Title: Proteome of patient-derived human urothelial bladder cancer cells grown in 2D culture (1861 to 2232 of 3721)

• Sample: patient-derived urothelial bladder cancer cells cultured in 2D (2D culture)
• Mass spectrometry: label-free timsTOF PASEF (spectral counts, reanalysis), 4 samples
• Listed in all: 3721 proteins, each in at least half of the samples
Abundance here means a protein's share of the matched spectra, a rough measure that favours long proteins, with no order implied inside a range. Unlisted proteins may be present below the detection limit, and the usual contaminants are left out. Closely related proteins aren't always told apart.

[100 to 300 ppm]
• Aladin (AAAS)
• AP2-associated protein kinase 1 (AAK1)
• L-aminoadipate-semialdehyde dehydrogenase-phosphopantetheinyl transferase (AASDHPPT)
• Putative protein-lysine deacylase ABHD14B (ABHD14B)
• Costars family protein ABRACL (ABRACL)
• Acyl-coenzyme A thioesterase 2, mitochondrial (ACOT2/ACOT1)
• Acyl-coenzyme A thioesterase 8 (ACOT8)
• Low molecular weight phosphotyrosine protein phosphatase (ACP1)
• Actin, aortic smooth muscle (ACTA2)
• Aminoacylase-1 (ACY1)
• Disintegrin and metalloproteinase domain-containing protein 10 (ADAM10)
• Protein argonaute-2 (AGO2)
• Aryl hydrocarbon receptor (AHR)
• A-kinase anchor protein 13 (AKAP13)
• RAC-alpha serine/threonine-protein kinase (AKT1)
• Alpha-1,3/1,6-mannosyltransferase ALG2 (ALG2)
• tRNA endonuclease ANKZF1 (ANKZF1)
• AP-3 complex subunit sigma-1 (AP3S1)
• MICOS complex subunit MIC26 (APOO)
• ADP-ribosylation factor 5 (ARF5)
• ADP-ribosylation factor-like protein 1 (ARL1)
• ADP-ribosylation factor-like protein 3 (ARL3)
• Damage-control phosphatase ARMT1 (ARMT1)
• Acid ceramidase (ASAH1)
• Atlastin-2 (ATL2)
• ATP synthase F(0) complex subunit e, mitochondrial (ATP5ME)
• ATP synthase F(0) complex subunit g, mitochondrial (ATP5MG)
• V-type proton ATPase subunit S1 (ATP6AP1)
• V-type proton ATPase 116 kDa subunit a 2 (ATP6V0A2)
• V-type proton ATPase subunit H (ATP6V1H)
• Beta-1,4-galactosyltransferase 1 (B4GALT1)
• Branched-chain-amino-acid aminotransferase, cytosolic (BCAT1)
• BRCA2 and CDKN1A-interacting protein (BCCIP)
• Bystin (BYSL)
• Uncharacterized protein C11orf98 (C11orf98)
• Coiled-coil domain-containing protein 124 (CCDC124)
• Mitochondrial potassium channel (CCDC51)
• CD2 antigen cytoplasmic tail-binding protein 2 (CD2BP2)
• CD63 antigen (CD63)
• Cell division cycle protein 27 homolog (CDC27)
• Parafibromin (CDC73)
• Mitochondrial tRNA methylthiotransferase CDK5RAP1 (CDK5RAP1)
• Cyclin-dependent kinase 9 (CDK9)
• Protein CDV3 homolog (CDV3)
• Cyclic GMP-AMP synthase (CGAS)
• Cold-inducible RNA-binding protein (CIRBP)
• CDGSH iron-sulfur domain-containing protein 2 (CISD2)
• CLIP-associating protein 2 (CLASP2)
• Chloride intracellular channel protein 4 (CLIC4)
• ATP-dependent Clp protease proteolytic subunit, mitochondrial (CLPP)
• Clathrin light chain B (CLTB)
• Cytochrome c oxidase assembly factor 3 homolog, mitochondrial (COA3)
• Coilin (COIL)
• Coronin-1B (CORO1B)
• Coronin-7 (CORO7)
• Cleavage and polyadenylation specificity factor subunit 2 (CPSF2)
• Cellular retinoic acid-binding protein 2 (CRABP2)
• Crooked neck-like protein 1 (CRNKL1)
• Beta/gamma crystallin domain-containing protein 2 (CRYBG2)
• Cysteine and glycine-rich protein 1 (CSRP1)
• Cathepsin Z (CTSZ)
• Cytochrome b5 (CYB5A)
• Cytochrome b5 type B (CYB5B)
• Cytochrome P450 20A1 (CYP20A1)
• 1,25-dihydroxyvitamin D(3) 24-hydroxylase, mitochondrial (CYP24A1)
• Cytochrome P450 4F2 (CYP4F2)
• Dolichyl-diphosphooligosaccharide--protein glycosyltransferase subunit DAD1 (DAD1)
• DDB1- and CUL4-associated factor 1 (DCAF1)
• DDB1- and CUL4-associated factor 7 (DCAF7)
• Discoidin, CUB and LCCL domain-containing protein 2 (DCBLD2)
• mRNA-decapping enzyme 1A (DCP1A)
• DNA damage-binding protein 2 (DDB2)
• DDRGK domain-containing protein 1 (DDRGK1)
• ATP-dependent RNA helicase DDX50 (DDX50)
• Probable ATP-dependent RNA helicase DDX52 (DDX52)
• Derlin-1 (DERL1)
• Diablo IAP-binding mitochondrial protein (DIABLO)
• Disks large-associated protein 4 (DLGAP4)
• DnaJ homolog subfamily C member 13 (DNAJC13)
• DnaJ homolog subfamily C member 3 (DNAJC3)
• DnaJ homolog subfamily C member 8 (DNAJC8)
• DnaJ homolog subfamily C member 9 (DNAJC9)
• Dedicator of cytokinesis protein 7 (DOCK7)
• Destrin (DSTN)
• Endothelin-converting enzyme 1 (ECE1)
• Eukaryotic translation initiation factor 1A, Y-chromosomal (EIF1AY)
• Translation initiation factor eIF2B subunit beta (EIF2B2)
• Eukaryotic translation initiation factor 3 subunit J (EIF3J)
• Eukaryotic initiation factor 4A-II (EIF4A2)
• Eukaryotic translation initiation factor 4E (EIF4E)
• Eukaryotic translation initiation factor 5A-1 (EIF5A)
• Zinc phosphodiesterase ELAC protein 2 (ELAC2)
• Elongator complex protein 2 (ELP2)
• ER membrane protein complex subunit 8 (EMC8)
• Endonuclease domain-containing 1 protein (ENDOD1)
• Epithelial cell adhesion molecule (EPCAM)
• Epidermal growth factor receptor substrate 15 (EPS15)
• Endoplasmic reticulum aminopeptidase 1 (ERAP1)
• Endoplasmic reticulum-Golgi intermediate compartment protein 1 (ERGIC1)
• ESF1 homolog (ESF1)
• Persulfide dioxygenase ETHE1, mitochondrial (ETHE1)
• Exocyst complex component 1 (EXOC1)
• Exocyst complex component 7 (EXOC7)
• Exocyst complex component 8 (EXOC8)
• Fatty acid-binding protein 5 (FABP5)
• Protein NOXP20 (FAM114A1)
• Protein FAM3C (FAM3C)
• Protein FAM83H (FAM83H)
• FAST kinase domain-containing protein 5, mitochondrial (FASTKD5)
• Ferrochelatase, mitochondrial (FECH)
• Mitochondrial fission 1 protein (FIS1)
• FK506-binding protein 15 (FKBP15)
• Fragile X messenger ribonucleoprotein 1 (FMR1)
• RNA-binding protein FXR2 (FXR2)
• Large ribosomal subunit protein mL64 (GADD45GIP1)
• Polypeptide N-acetylgalactosaminyltransferase 1 (GALNT1)
• N-acetylgalactosaminyltransferase 7 (GALNT7)
• Guanylate-binding protein 1 (GBP1)
• Glutaryl-CoA dehydrogenase, mitochondrial (GCDH)
• Guanine deaminase (GDA)
• Alpha-galactosidase A (GLA)
• Glia maturation factor beta (GMFB)
• Glucosamine 6-phosphate N-acetyltransferase (GNPNAT1)
• GRIP1-associated protein 1 (GRIPAP1)
• Glutamate-rich WD repeat-containing protein 1 (GRWD1)
• Glycogen synthase kinase-3 alpha (GSK3A)
• General transcription factor IIF subunit 1 (GTF2F1)
• General transcription factor 3C polypeptide 3 (GTF3C3)
• Histone H1.2 (H1-2)
• Histone deacetylase 2 (HDAC2)
• Probable E3 ubiquitin-protein ligase HERC4 (HERC4)
• Protein HEXIM1 (HEXIM1)
• Huntingtin-interacting protein 1-related protein (HIP1R)
• Helicase-like transcription factor (HLTF)
• High mobility group protein B3 (HMGB3)
• Estradiol 17-beta-dehydrogenase 11 (HSD17B11)
• Protein HTATIP2 (HTATIP2)
• 17S U2 SnRNP complex component HTATSF1 (HTATSF1)
• Isocitrate dehydrogenase [NAD] subunit gamma, mitochondrial (IDH3G)
• Interferon-induced 35 kDa protein (IFI35)
• Antiviral innate immune response effector IFIT1 (IFIT1)
• Intraflagellar transport protein 25 homolog (IFT25)
• Cation-independent mannose-6-phosphate receptor (IGF2R)
• Protein Red (IK)
• U3 small nucleolar ribonucleoprotein protein IMP3 (IMP3)
• Inositol polyphosphate 4-phosphatase type II (INPP4B)
• Integrin beta-6 (ITGB6)
• Protein jagunal homolog 1 (JAGN1)
• BTB/POZ domain-containing protein KCTD12 (KCTD12)
• Kinesin-like protein KIF11 (KIF11)
• Kinesin-like protein KIF2C (KIF2C)
• Kinesin-like protein KIF3B (KIF3B)
• Chromosome-associated kinesin KIF4A (KIF4A)
• Laminin subunit alpha-5 (LAMA5)
• Ragulator complex protein LAMTOR1 (LAMTOR1)
• La-related protein 4 (LARP4)
• La-related protein 4B (LARP4B)
• Galectin-1 (LGALS1)
• Legumain (LGMN)
• DNA ligase 3 (LIG3)
• Protein LLP homolog (LLPH)
• Volume-regulated anion channel subunit LRRC8A (LRRC8A)
• Protein LSM12 (LSM12)
• U6 snRNA-associated Sm-like protein LSm3 (LSM3)
• U6 snRNA-associated Sm-like protein LSm8 (LSM8)
• Putative RNA-binding protein Luc7-like 1 (LUC7L)
• Leucine zipper protein 1 (LUZP1)
• Cell growth-regulating nucleolar protein (LYAR)
• Lysophospholipase-like protein 1 (LYPLAL1)
• m-AAA protease-interacting protein 1, mitochondrial (MAIP1)
• Alpha-mannosidase 2 (MAN2A1)
• MAP7 domain-containing protein 1 (MAP7D1)
• MAP/microtubule affinity-regulating kinase 3 (MARK3)
• Major facilitator superfamily domain-containing protein 10 (MFSD10)
• Macrophage migration inhibitory factor (MIF)
• MOB kinase activator 1B (MOB1B)
• Helicase MOV-10 (MOV10)
• Mannose-6-phosphate isomerase (MPI)
• Large ribosomal subunit protein uL14m (MRPL14)
• Large ribosomal subunit protein uL24m (MRPL24)
• Large ribosomal subunit protein bL27m (MRPL27)
• Large ribosomal subunit protein bL28m (MRPL28)
• Large ribosomal subunit protein uL3m (MRPL3)
• Large ribosomal subunit protein uL4m (MRPL4)
• Large ribosomal subunit protein mL46 (MRPL46)
• Large ribosomal subunit protein mL48 (MRPL48)
• Large ribosomal subunit protein mL50 (MRPL50)
• Small ribosomal subunit protein bS16m (MRPS16)
• Small ribosomal subunit protein uS2m (MRPS2)
• Small ribosomal subunit protein mS34 (MRPS34)
• Macrophage-stimulating protein receptor (MST1R)
• c-Myc-binding protein (MYCBP)
• Unconventional myosin-Id (MYO1D)
• N-alpha-acetyltransferase 10 (NAA10)
• Nibrin (NBN)
• NADH dehydrogenase [ubiquinone] 1 alpha subcomplex subunit 12 (NDUFA12)
• NADH dehydrogenase [ubiquinone] 1 alpha subcomplex subunit 2 (NDUFA2)
• NADH dehydrogenase [ubiquinone] 1 alpha subcomplex subunit 7 (NDUFA7)
• NADH dehydrogenase [ubiquinone] 1 alpha subcomplex subunit 8 (NDUFA8)
• NADH dehydrogenase [ubiquinone] 1 alpha subcomplex assembly factor 4 (NDUFAF4)
• NADH dehydrogenase [ubiquinone] 1 beta subcomplex subunit 3 (NDUFB3)
• NADH dehydrogenase [ubiquinone] 1 beta subcomplex subunit 4 (NDUFB4)
• NADH dehydrogenase [ubiquinone] 1 beta subcomplex subunit 6 (NDUFB6)
• NADH dehydrogenase [ubiquinone] iron-sulfur protein 8, mitochondrial (NDUFS8)
• Nectin-2 (NECTIN2)
• E3 ubiquitin-protein ligase NEDD4-like (NEDD4L)
• Ribosome quality control complex subunit NEMF (NEMF)
• Neudesin (NENF)
• NHS-like protein 3 (NHSL3)
• Protein Niban 1 (NIBAN1)
• Nucleolar protein 10 (NOL10)
• Nucleolar protein 16 (NOP16)
• Nuclear protein localization protein 4 homolog (NPLOC4)
• 5'-nucleotidase domain-containing protein 2 (NT5DC2)
• 5'-nucleotidase (NT5E)
• N-terminal Xaa-Pro-Lys N-methyltransferase 1 (NTMT1)
• Nuclear ubiquitous casein and cyclin-dependent kinase substrate 1 (NUCKS1)
• Protein OS-9 (OS9)
• Ubiquitin thioesterase otulin (OTULIN)
• P0DN76
• RNA polymerase II-associated factor 1 homolog (PAF1)
• Polyadenylate-binding protein-interacting protein 1 (PAIP1)
• Choline-phosphate cytidylyltransferase A (PCYT1A)
• Programmed cell death protein 6 (PDCD6)
• 2',5'-phosphodiesterase 12 (PDE12)
• PDZ and LIM domain protein 4 (PDLIM4)
• Plasmanylethanolamine desaturase 1 (PEDS1)
• Peroxisomal membrane protein PEX14 (PEX14)
• Prefoldin subunit 1 (PFDN1)
• Prefoldin subunit 5 (PFDN5)
• 14 kDa phosphohistidine phosphatase (PHPT1)
• Phosphatidylinositol 4-kinase type 2-alpha (PI4K2A)
• Phosphatidylinositol-binding clathrin assembly protein (PICALM)
• GPI-anchor transamidase component PIGU (PIGU)
• 1-phosphatidylinositol 4,5-bisphosphate phosphodiesterase beta-3 (PLCB3)
• Pleckstrin homology domain-containing family A member 5 (PLEKHA5)
• Plasminogen receptor (KT) (PLGRKT)
• DNA-directed RNA polymerase I subunit RPA1 (POLR1A)
• DNA-directed RNA polymerases I and III subunit RPAC1 (POLR1C)
• DNA-directed RNA polymerases I, II, and III subunit RPABC3 (POLR2H)
• Amidophosphoribosyltransferase (PPAT)
• Peptidyl-prolyl cis-trans isomerase F, mitochondrial (PPIF)
• Serine/threonine-protein phosphatase 2A 56 kDa regulatory subunit delta isoform (PPP2R5D)
• Serine/threonine-protein phosphatase 4 regulatory subunit 1 (PPP4R1)
• Serine/threonine-protein phosphatase 4 regulatory subunit 2 (PPP4R2)
• cAMP-dependent protein kinase type I-alpha regulatory subunit (PRKAR1A)
• Serine/threonine-protein kinase D2 (PRKD2)
• Prosaposin (PSAP)
• Proteasome subunit beta type-6 (PSMB6)
• 26S proteasome non-ATPase regulatory subunit 9 (PSMD9)
• Polypyrimidine tract-binding protein 3 (PTBP3)
• Prostaglandin reductase 2 (PTGR2)
• Serine/threonine-protein phosphatase 2A activator (PTPA)
• Peptidyl-tRNA hydrolase 2, mitochondrial (PTRH2)
• Transcriptional activator protein Pur-alpha (PURA)
• Poliovirus receptor (PVR)
• Partner of Y14 and mago (PYM1)
• Transcriptional regulator QRICH1 (QRICH1)
• Ras-related protein Rab-12 (RAB12)
• Ras-related protein Rab-27B (RAB27B)
• Ras-related protein Rab-32 (RAB32)
• Ras-related protein Rab-34 (RAB34)
• Rab3 GTPase-activating protein non-catalytic subunit (RAB3GAP2)
• Ras-related protein Rab-8B (RAB8B)
• Ras-related protein Rab-9A (RAB9A)
• Geranylgeranyl transferase type-2 subunit alpha (RABGGTA)
• Ras-related protein Ral-B (RALB)
• Ran-binding protein 3 (RANBP3)
• Serine hydrolase RBBP9 (RBBP9)
• RNA-binding protein 3 (RBM3)
• E3 ubiquitin-protein ligase RBX1 (RBX1)
• Retinol dehydrogenase 14 (RDH14)
• Replication factor C subunit 1 (RFC1)
• Replication factor C subunit 5 (RFC5)
• Receptor-interacting serine/threonine-protein kinase 1 (RIPK1)
• RNA polymerase II-associated protein 3 (RPAP3)
• Large ribosomal subunit protein uL5 (RPL11)
• Large ribosomal subunit protein uL11 (RPL12)
• Large ribosomal subunit protein eL22 (RPL22)
• Large ribosomal subunit protein eL24 (RPL24)
• Large ribosomal subunit protein eL31 (RPL31)
• Large ribosomal subunit protein uL29 (RPL35)
• Ribonuclease P protein subunit p30 (RPP30)
• Small ribosomal subunit protein eS26 (RPS26)
• Small ribosomal subunit protein eS28 (RPS28)
• Ribosomal RNA processing protein 1 homolog A (RRP1)
• RRP15-like protein (RRP15)
• Ras suppressor protein 1 (RSU1)
• Protein S100-A13 (S100A13)
• Protein S100-A2 (S100A2)
• Small COPII coat GTPase SAR1B (SAR1B)
• Serine--tRNA ligase, mitochondrial (SARS2)
• Protein strawberry notch homolog 1 (SBNO1)
• Protein SCAF11 (SCAF11)
• Secretory carrier-associated membrane protein 1 (SCAMP1)
• Translocation protein SEC62 (SEC62)
• Serpin B8 (SERPINB8)
• Splicing factor 1 (SF1)
• Splicing factor 3B subunit 6 (SF3B6)
• Paired amphipathic helix protein Sin3a (SIN3A)
• ADP/ATP translocase 3 (SLC25A6)
• Long-chain fatty acid transport protein 4 (SLC27A4)
• Zinc transporter 7 (SLC30A7)
• Sodium/hydrogen exchanger 1 (SLC9A1)
• Small acidic protein (SMAP)
• SWI/SNF-related matrix-associated actin-dependent regulator of chromatin subfamily B member 1 (SMARCB1)
• SWI/SNF-related matrix-associated actin-dependent regulator of chromatin subfamily D member 2 (SMARCD2)
• Structural maintenance of chromosomes protein 2 (SMC2)
• Sphingomyelin phosphodiesterase 4 (SMPD4)
• Synaptosomal-associated protein 29 (SNAP29)
• Small nuclear ribonucleoprotein E (SNRPE)
• Small nuclear ribonucleoprotein F (SNRPF)
• Putative small nuclear ribonucleoprotein G-like protein 15 (SNRPGP15)
• Sorting nexin-6 (SNX6)
• Sorting nexin-9 (SNX9)
• Signal peptidase complex subunit 2 (SPCS2)
• Steroid receptor RNA activator 1 (SRA1)
• Signal recognition particle 9 kDa protein (SRP9)
• Serine/arginine-rich splicing factor 5 (SRSF5)
• Protein phosphatase Slingshot homolog 3 (SSH3)
• Signal transducing adapter molecule 1 (STAM)
• Signal transducing adapter molecule 2 (STAM2)
• Serine/threonine-protein kinase 4 (STK4)
• Striatin (STRN)
• Striatin-3 (STRN3)
• Striatin-4 (STRN4)
• Syntaxin-12 (STX12)
• Syntaxin-binding protein 2 (STXBP2)
• Supervillin (SVIL)
• Synaptojanin-2-binding protein (SYNJ2BP)
• Translational activator of cytochrome c oxidase 1 (TACO1)
• Transgelin (TAGLN)
• Tapasin-related protein (TAPBPL)
• Tubulin-specific chaperone E (TBCE)
• Transcription elongation factor A protein 1 (TCEA1)
• Trans-Golgi network integral membrane protein 2 (TGOLN2)
• THO complex subunit 6 (THOC6)
• Mitochondrial import inner membrane translocase subunit Tim13 (TIMM13)
• Mitochondrial import inner membrane translocase subunit TIM44 (TIMM44)
• Transmembrane 9 superfamily member 4 (TM9SF4)
• Calcium load-activated calcium channel (TMCO1)
• Transmembrane protein 40 (TMEM40)
• Transportin-3 (TNPO3)
• Toll-interacting protein (TOLLIP)
• Target of Myb1 membrane trafficking protein (TOM1)
• Torsin-1A-interacting protein 2 (TOR1AIP2)
• Tripeptidyl-peptidase 1 (TPP1)
• Translocating chain-associated membrane protein 1 (TRAM1)
• Cdc42-interacting protein 4 (TRIP10)
• Thyroid receptor-interacting protein 11 (TRIP11)
• Translin-associated protein X (TSNAX)
• Polyubiquitin-B (UBB)
• NEDD8-conjugating enzyme Ubc12 (UBE2M)
• Ubiquitin-protein ligase E3A (UBE3A)
• Putative E3 ubiquitin-protein ligase UBR7 (UBR7)
• UBX domain-containing protein 7 (UBXN7)
• Uridine 5'-monophosphate synthase (UMPS)
• Uridine phosphorylase 1 (UPP1)
• Uroporphyrinogen decarboxylase (UROD)
• Small subunit processome component 20 homolog (UTP20)
• U3 small nucleolar RNA-associated protein 6 homolog (UTP6)
• Intermembrane lipid transfer protein VPS13C (VPS13C)
• Vacuolar protein-sorting-associated protein 25 (VPS25)
• WD repeat-containing protein 18 (WDR18)
• WD repeat-containing protein 26 (WDR26)
• WD repeat-containing protein 82 (WDR82)
• WAS/WASL-interacting protein family member 2 (WIPF2)
• Tyrosine--tRNA ligase, mitochondrial (YARS2)
• Zinc finger CCCH domain-containing protein 15 (ZC3H15)
• MYND-type zinc finger-containing chromatin reader ZMYND8 (ZMYND8)
• BUB3-interacting and GLEBS motif-containing protein ZNF207 (ZNF207)
• NFX1-type zinc finger-containing protein 1 (ZNFX1)